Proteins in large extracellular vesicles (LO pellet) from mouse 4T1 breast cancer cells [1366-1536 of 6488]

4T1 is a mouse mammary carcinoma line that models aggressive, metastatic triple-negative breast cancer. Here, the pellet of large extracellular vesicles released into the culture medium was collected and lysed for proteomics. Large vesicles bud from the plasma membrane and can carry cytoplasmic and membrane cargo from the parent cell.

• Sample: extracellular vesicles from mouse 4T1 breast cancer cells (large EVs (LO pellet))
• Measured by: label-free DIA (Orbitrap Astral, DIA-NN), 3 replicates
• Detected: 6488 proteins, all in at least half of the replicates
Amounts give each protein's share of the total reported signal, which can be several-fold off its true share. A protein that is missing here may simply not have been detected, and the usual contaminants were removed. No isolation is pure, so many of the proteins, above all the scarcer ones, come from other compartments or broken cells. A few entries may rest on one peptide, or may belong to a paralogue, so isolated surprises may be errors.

| rank | gene | protein | abundance (ppm) | known location |
| --- | --- | --- | --- | --- |
| 1366 | Glmp | Glycosylated lysosomal membrane protein | 100 | lysosome |
| 1367 | Hnrnpdl | Heterogeneous nuclear ribonucleoprotein D-like | 100 | nucleus and cytoplasm |
| 1368 | Galnt3 | Polypeptide N-acetylgalactosaminyltransferase 3 | 100 | Golgi |
| 1369 | Dst | Dystonin | 100 | cytoplasm and cytoskeleton |
| 1370 | Rps29 | Small ribosomal subunit protein uS14 | 100 | cytoplasm and cytosol |
| 1371 | Ckap5 | Cytoskeleton-associated protein 5 | 100 | cytoplasm and cytoskeleton |
| 1372 | Cav1 | Caveolin-1 | 100 | Golgi and cell membrane |
| 1373 | Rab35 | Ras-related protein Rab-35 | 100 | cell membrane and membrane |
| 1374 | Vangl1 | Vang-like protein 1 | 100 | cell membrane |
| 1375 | Parva | Alpha-parvin | 100 | cell junction and focal adhesion |
| 1376 | Ppp2cb | Serine/threonine-protein phosphatase 2A catalytic subunit beta isoform | 100 | cytoplasm and nucleus |
| 1377 | Gca | Grancalcin | 100 | cytoplasm and cytoplasmic granule membrane |
| 1378 | Dhrs7b | Dehydrogenase/reductase SDR family member 7B | 100 | endoplasmic reticulum |
| 1379 | Ap1b1 | AP-1 complex subunit beta-1 | 100 | cytoplasmic vesicle and clathrin-coated vesicle membrane |
| 1380 | Dbnl | Drebrin-like protein | 100 | cytoplasm and cytoskeleton |
| 1381 | Ddx39b | Spliceosome RNA helicase Ddx39b | 100 | nucleus and cytoplasm |
| 1382 | Rabif | Guanine nucleotide exchange factor MSS4 | 100 |  |
| 1383 | Cask | Peripheral plasma membrane protein CASK | 100 | nucleus and cytoplasm |
| 1384 | Serbp1 | SERPINE1 mRNA-binding protein 1 | 100 | cytoplasm and nucleus |
| 1385 | Scp2 | Sterol carrier protein 2 | 100 | cytoplasm and peroxisome |
| 1386 | Kpna6 | Importin subunit alpha-7 | 100 | cytoplasm |
| 1387 | Ptk2 | Focal adhesion kinase 1 | 100 | cell junction and focal adhesion |
| 1388 | Slc22a23 | Solute carrier family 22 member 23 | 100 | membrane |
| 1389 | Aco1 | Cytoplasmic aconitate hydratase | 100 | cytoplasm and cytosol |
| 1390 | Vsig10 | V-set and immunoglobulin domain-containing protein 10 | 100 | membrane |
| 1391 | Myo6 | Unconventional myosin-VI | 99 | Golgi and nucleus |
| 1392 | Palld | Palladin | 99 | cytoplasm and cytoskeleton |
| 1393 | Mthfd1l | Monofunctional C1-tetrahydrofolate synthase, mitochondrial | 99 | mitochondrion |
| 1394 | Atp9a | Probable phospholipid-transporting ATPase IIA | 99 | early endosome membrane and recycling endosome membrane |
| 1395 | Rab23 | Ras-related protein Rab-23 | 99 | cell membrane and cytoplasm |
| 1396 | Smc4 | Structural maintenance of chromosomes protein 4 | 99 | nucleus and cytoplasm |
| 1397 | Scfd1 | Sec1 family domain-containing protein 1 | 99 | cytoplasm and endoplasmic reticulum |
| 1398 | Bak1 | Bcl-2 homologous antagonist/killer | 99 | mitochondrion |
| 1399 | Tbc1d15 | TBC1 domain family member 15 | 98 | cytoplasm |
| 1400 | Itch | E3 ubiquitin-protein ligase Itchy | 98 | cell membrane and cytoplasm |
| 1401 | Ncs1 | Neuronal calcium sensor 1 | 98 | Golgi and postsynaptic density |
| 1402 | Cmtm7 | CKLF-like MARVEL transmembrane domain-containing protein 7 | 98 | membrane |
| 1403 | Asl | Argininosuccinate lyase | 98 |  |
| 1404 | Drg1 | Developmentally-regulated GTP-binding protein 1 | 98 | nucleus and cytoplasm |
| 1405 | Blvra | Biliverdin reductase A | 98 | cytoplasm and cytosol |
| 1406 | Dsp | Desmoplakin | 98 | cell junction and desmosome |
| 1407 | Rraga | Ras-related GTP-binding protein A | 97 | cytoplasm and nucleus |
| 1408 | Xpo7 | Exportin-7 | 97 | cytoplasm and nucleus |
| 1409 | Rtcb | RNA-splicing ligase RtcB homolog | 97 | nucleus and cytoplasm |
| 1410 | Vma21 | Vacuolar ATPase assembly integral membrane protein Vma21 | 97 | endoplasmic reticulum and cytoplasmic vesicle |
| 1411 | Ptpn23 | Tyrosine-protein phosphatase non-receptor type 23 | 97 | nucleus and cytoplasm |
| 1412 | Tspan14 | Tetraspanin-14 | 96 | cell membrane |
| 1413 | Plod3 | Multifunctional procollagen lysine hydroxylase and glycosyltransferase LH3 | 96 | rough endoplasmic reticulum and endoplasmic reticulum |
| 1414 | Atad3a | ATPase family AAA domain-containing protein 3A | 96 | mitochondrion |
| 1415 | Akr7a2 | Aflatoxin B1 aldehyde reductase member 2 | 96 | mitochondrion and Golgi |
| 1416 | Top2a | DNA topoisomerase 2-alpha | 96 | cytoplasm and nucleus |
| 1417 | Emc6 | ER membrane protein complex subunit 6 | 96 | endoplasmic reticulum |
| 1418 | Sptlc1 | Serine palmitoyltransferase 1 | 96 | endoplasmic reticulum |
| 1419 | Col7a1 | Collagen alpha-1(VII) chain | 96 | secreted and extracellular space |
| 1420 | Erh | Enhancer of rudimentary homolog | 96 | nucleus |
| 1421 | Cnot1 | CCR4-NOT transcription complex subunit 1 | 95 | cytoplasm and p-body |
| 1422 | Eloc | Elongin-C | 95 | nucleus |
| 1423 | Atp11c | Phospholipid-transporting ATPase 11C | 95 | cell membrane and endoplasmic reticulum |
| 1424 | Shmt1 | Serine hydroxymethyltransferase, cytosolic | 95 | cytoplasm |
| 1425 | Hgsnat | Heparan-alpha-glucosaminide N-acetyltransferase | 95 | lysosome |
| 1426 | Polr2c | DNA-directed RNA polymerase II subunit RPB3 | 95 | nucleus |
| 1427 | Tiprl | TIP41-like protein | 95 | cytoplasm |
| 1428 | Slc5a6 | Sodium-dependent multivitamin transporter | 95 | cell membrane and apical cell membrane |
| 1429 | Lrrc8a | Volume-regulated anion channel subunit LRRC8A | 95 | cell membrane and lysosome |
| 1430 | Abcb1b | ATP-dependent translocase ABCB1 | 94 | cell membrane and apical cell membrane |
| 1431 | Pgpep1 | Pyroglutamyl-peptidase 1 | 94 | cytoplasm |
| 1432 | Lrrc57 | Leucine-rich repeat-containing protein 57 | 94 | membrane |
| 1433 | Tjp2 | Tight junction protein 2 | 94 | cell junction and adherens junction |
| 1434 | Fxr1 | RNA-binding protein FXR1 | 94 | cytoplasm and cytoplasmic ribonucleoprotein granule |
| 1435 | Trim25 | E3 ubiquitin/ISG15 ligase TRIM25 | 94 | cytoplasm and stress granule |
| 1436 | Epb41l5 | Band 4.1-like protein 5 | 94 | cytoplasm and cell junction |
| 1437 | Plgrkt | Plasminogen receptor (KT) | 94 | cell membrane |
| 1438 | Ap1m2 | AP-1 complex subunit mu-2 | 94 | Golgi and cytoplasmic vesicle |
| 1439 | Adk | Adenosine kinase | 94 | nucleus and cytoplasm |
| 1440 | Epb41l1 | Band 4.1-like protein 1 | 94 | cytoplasm and cytoskeleton |
| 1441 | Psmd4 | 26S proteasome non-ATPase regulatory subunit 4 | 94 |  |
| 1442 | Iars2 | Isoleucine--tRNA ligase, mitochondrial | 94 | mitochondrion |
| 1443 | Osbpl11 | Oxysterol-binding protein-related protein 11 | 93 | late endosome membrane and Golgi |
| 1444 | Timm9 | Mitochondrial import inner membrane translocase subunit Tim9 | 93 | mitochondrion |
| 1445 | Shtn1 | Shootin-1 | 93 | perikaryon and cell projection |
| 1446 | Kpna2 | Importin subunit alpha-1 | 93 | cytoplasm and nucleus |
| 1447 | Snrpf | Small nuclear ribonucleoprotein F | 93 | cytoplasm and cytosol |
| 1448 | Agpat2 | 1-acyl-sn-glycerol-3-phosphate acyltransferase beta | 93 | endoplasmic reticulum |
| 1449 | Txndc9 | Thioredoxin domain-containing protein 9 | 93 | cytoplasm and nucleus |
| 1450 | Slc12a4 | Solute carrier family 12 member 4 | 93 | cell membrane |
| 1451 | Tspan9 | Tetraspanin-9 | 93 | membrane |
| 1452 | Atp5me | ATP synthase F(0) complex subunit e, mitochondrial | 93 | mitochondrion |
| 1453 | Emc8 | ER membrane protein complex subunit 8 | 93 | endoplasmic reticulum |
| 1454 | Atp5mg | ATP synthase F(0) complex subunit g, mitochondrial | 93 | mitochondrion |
| 1455 | Etfb | Electron transfer flavoprotein subunit beta | 93 | mitochondrion |
| 1456 | Csrp1 | Cysteine and glycine-rich protein 1 | 93 | nucleus |
| 1457 | Ndufs8 | NADH dehydrogenase [ubiquinone] iron-sulfur protein 8, mitochondrial | 93 | mitochondrion |
| 1458 | Sec22b | Vesicle-trafficking protein SEC22b | 92 | endoplasmic reticulum and Golgi |
| 1459 | Dock5 | Dedicator of cytokinesis protein 5 | 92 | cytoplasm and cell membrane |
| 1460 | Eif4a3 | Eukaryotic initiation factor 4A-III | 92 | nucleus and cytoplasm |
| 1461 | Tmem165 | Putative divalent cation/proton antiporter TMEM165 | 92 | Golgi |
| 1462 | Nop56 | Nucleolar protein 56 | 92 | nucleus and nucleolus |
| 1463 | Polr2a | DNA-directed RNA polymerase II subunit RPB1 | 92 | nucleus and cytoplasm |
| 1464 | Letm1 | Mitochondrial proton/calcium exchanger protein | 92 | mitochondrion |
| 1465 | Pitpnb | Phosphatidylinositol transfer protein beta isoform | 92 | Golgi and endoplasmic reticulum |
| 1466 | Rnf213 | E3 ubiquitin-protein ligase RNF213 | 92 | cytoplasm and cytosol |
| 1467 | Mtmr2 | Phosphatidylinositol-3,5-bisphosphate 3-phosphatase MTMR2 | 92 | cytoplasm and early endosome membrane |
| 1468 | Ube4a | Ubiquitin conjugation factor E4 A | 92 | cytoplasm |
| 1469 | Irgm1 | Immunity-related GTPase family M protein 1 | 92 | Golgi and cell membrane |
| 1470 | Ppp6c | Serine/threonine-protein phosphatase 6 catalytic subunit | 91 | mitochondrion and cytoplasm |
| 1471 | Surf4 | Surfeit locus protein 4 | 91 | endoplasmic reticulum and Golgi |
| 1472 | Nasp | Nuclear autoantigenic sperm protein | 91 | cytoplasm and nucleus |
| 1473 | Banf1 | Barrier-to-autointegration factor | 91 | nucleus and chromosome |
| 1474 | Cops7a | COP9 signalosome complex subunit 7a | 91 | cytoplasm and nucleus |
| 1475 | Lrig1 | Leucine-rich repeats and immunoglobulin-like domains protein 1 | 91 | cell membrane |
| 1476 | Snx1 | Sorting nexin-1 | 91 | endosome membrane and Golgi |
| 1477 | Dnajc2 | DnaJ homolog subfamily C member 2 | 91 | nucleus and cytoplasm |
| 1478 | Pkp2 | Plakophilin-2 | 90 | nucleus and cell junction |
| 1479 | Huwe1 | E3 ubiquitin-protein ligase HUWE1 | 90 | cytoplasm and nucleus |
| 1480 | Nup214 | Nuclear pore complex protein Nup214 | 90 | nucleus and nuclear pore complex |
| 1481 | H3c2 | Histone H3.2 | 90 | nucleus and chromosome |
| 1482 | Atxn10 | Ataxin-10 | 90 | cytoplasm and perinuclear region |
| 1483 | Copg2 | Coatomer subunit gamma-2 | 90 | cytoplasm and cytosol |
| 1484 | Clta | Clathrin light chain A | 90 | cytoplasmic vesicle membrane and membrane |
| 1485 | Pitpna | Phosphatidylinositol transfer protein alpha isoform | 89 | cytoplasm and nucleus |
| 1486 | Nectin2 | Nectin-2 | 89 | cell membrane |
| 1487 | Stk24 | Serine/threonine-protein kinase 24 | 89 | cytoplasm and nucleus |
| 1488 | Suclg2 | Succinate--CoA ligase [GDP-forming] subunit beta, mitochondrial | 89 | mitochondrion |
| 1489 | Snrpa1 | U2 small nuclear ribonucleoprotein A' | 89 | nucleus |
| 1490 | Afdn | Afadin | 89 | cell junction and adherens junction |
| 1491 | Itga1 | Integrin alpha-1 | 89 | membrane |
| 1492 | Ap3d1 | AP-3 complex subunit delta-1 | 89 | cytoplasm and Golgi |
| 1493 | Aimp2 | Aminoacyl tRNA synthase complex-interacting multifunctional protein 2 | 89 | cytoplasm and cytosol |
| 1494 | Nt5c | 5'(3')-deoxyribonucleotidase, cytosolic type | 89 | cytoplasm |
| 1495 | Tollip | Toll-interacting protein | 89 | cytoplasm and endosome |
| 1496 | Usp24 | Ubiquitin carboxyl-terminal hydrolase 24 | 88 |  |
| 1497 | Tax1bp3 | Tax1-binding protein 3 | 88 | cytoplasm and nucleus |
| 1498 | Sucla2 | Succinate--CoA ligase [ADP-forming] subunit beta, mitochondrial | 88 | mitochondrion |
| 1499 | Srp68 | Signal recognition particle subunit SRP68 | 88 | cytoplasm and nucleus |
| 1500 | Cd68 | Macrosialin | 88 | endosome membrane and lysosome |
| 1501 | Ndufs5 | NADH dehydrogenase [ubiquinone] iron-sulfur protein 5 | 88 | mitochondrion |
| 1502 | Lypla1 | Acyl-protein thioesterase 1 | 88 | cytoplasm and cell membrane |
| 1503 | Mgat2 | Alpha-1,6-mannosyl-glycoprotein 2-beta-N-acetylglucosaminyltransferase | 88 | Golgi |
| 1504 | Stx7 | Syntaxin-7 | 88 | early endosome membrane |
| 1505 | Prpsap2 | Phosphoribosyl pyrophosphate synthase-associated protein 2 | 88 |  |
| 1506 | Csnk1d | Casein kinase I isoform delta | 88 | cytoplasm and nucleus |
| 1507 | Tspan4 | Tetraspanin-4 | 88 | membrane |
| 1508 | Uevld | Ubiquitin-conjugating enzyme E2 variant 3 | 88 |  |
| 1509 | Arhgap18 | Rho GTPase-activating protein 18 | 88 | cytoplasm |
| 1510 | Pcmt1 | Protein-L-isoaspartate(D-aspartate) O-methyltransferase | 87 | cytoplasm and cytosol |
| 1511 | Ppl | Periplakin | 87 | cell junction and desmosome |
| 1512 | Prkag1 | 5'-AMP-activated protein kinase subunit gamma-1 | 87 |  |
| 1513 | Lsm3 | U6 snRNA-associated Sm-like protein LSm3 | 87 | nucleus |
| 1514 | Vkorc1l1 | Vitamin K epoxide reductase complex subunit 1-like protein 1 | 87 | endoplasmic reticulum |
| 1515 | Dut | Deoxyuridine 5'-triphosphate nucleotidohydrolase | 87 | nucleus |
| 1516 | Hgs | Hepatocyte growth factor-regulated tyrosine kinase substrate | 87 | cytoplasm and early endosome membrane |
| 1517 | Pfkm | ATP-dependent 6-phosphofructokinase, muscle type | 87 | cytoplasm and cell projection |
| 1518 | Hdlbp | Vigilin | 87 | cytoplasm and nucleus |
| 1519 | Washc4 | WASH complex subunit 4 | 87 | early endosome |
| 1520 | Mrps5 | Small ribosomal subunit protein uS5m | 86 | mitochondrion |
| 1521 | Ehd2 | EH domain-containing protein 2 | 86 | cell membrane and membrane |
| 1522 | Nop58 | Nucleolar protein 58 | 86 | nucleus and nucleolus |
| 1523 | Glb1 | Beta-galactosidase | 86 | lysosome |
| 1524 | Apex1 | DNA repair nuclease/redox regulator APEX1 | 86 | nucleus and nucleolus |
| 1525 | Ank3 | Ankyrin-3 | 86 | cytoplasm and cytoskeleton |
| 1526 | Mfsd10 | Major facilitator superfamily domain-containing protein 10 | 86 | nucleus and cell membrane |
| 1527 | Lrrc40 | Leucine-rich repeat-containing protein 40 | 86 |  |
| 1528 | Eif1 | Eukaryotic translation initiation factor 1 | 86 | cytoplasm |
| 1529 | Ldlr | Low-density lipoprotein receptor | 86 | cell membrane and membrane |
| 1530 | Mybbp1a | Myb-binding protein 1A | 85 | nucleus and nucleolus |
| 1531 | Wdr26 | WD repeat-containing protein 26 | 85 | cytoplasm and nucleus |
| 1532 | RTRAF | RNA transcription, translation and transport factor protein | 85 | nucleus and cytoplasm |
| 1533 | Naxd | ATP-dependent (S)-NAD(P)H-hydrate dehydratase | 85 | mitochondrion |
| 1534 | Lamtor1 | Ragulator complex protein LAMTOR1 | 85 | lysosome and late endosome membrane |
| 1535 | Cluh | Clustered mitochondria protein homolog | 85 | cytoplasm and cytoplasmic granule |
| 1536 | Jagn1 | Protein jagunal homolog 1 | 85 | endoplasmic reticulum |